# EEA1 (eea-1) in Caenorhabditis elegans

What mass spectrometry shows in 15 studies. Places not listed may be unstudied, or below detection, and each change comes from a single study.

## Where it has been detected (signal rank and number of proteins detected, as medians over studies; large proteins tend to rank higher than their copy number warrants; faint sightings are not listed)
whole animal; no. 2000 of 5000 (3 studies, 1600 to 2400)
young adult; no. 2300 of 5200 (2 studies, 2100 to 2400)
whole organism; no. 2200 of 4500 (5 studies, 1400 to 3400)
whole body; no. 2500 of 5100 (3 studies, 1200 to 3500)
larva; no. 2100 of 3300 (1 study)

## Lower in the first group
insoluble protein aggregates from Caenorhabditis elegans | day 6 vs day 0, wild type | 1.6x (n=3)